**Protein orai-3 (ORAI3) in Homo sapiens**

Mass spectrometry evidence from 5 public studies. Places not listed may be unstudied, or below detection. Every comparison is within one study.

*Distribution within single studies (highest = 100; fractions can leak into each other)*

BEL-1 cells cell surface 100, KOPN-8 cells cell surface 95, BV-173 cells cell surface 59, TOM-1 cells cell surface 44, down to EBV B lymphoblastoid cells cell surface 11
LC4-1 cells 100, COG-LL-394h cells 97, TALL-104 cells 92, Kasumi-9 cells 86, down to CCRF-HSB-2 cells 14

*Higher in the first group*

differentiation for 10 days vs undifferentiated, wild type [human SH-SY5Y neuroblastoma cells]: quantified only in WT differentiated 10 (n=3)
DOT1L inhibitor plus EZH2 inhibitor vs DMSO [human SU-DHL-6 diffuse large B cell lymphoma cells]: quantified only in Combination (n=4)

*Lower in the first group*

10 µM TBBPS vs DMSO (8 days) [in vitro differentiated human SGBS adipocytes]: quantified only in DMSO 8 days (n=4)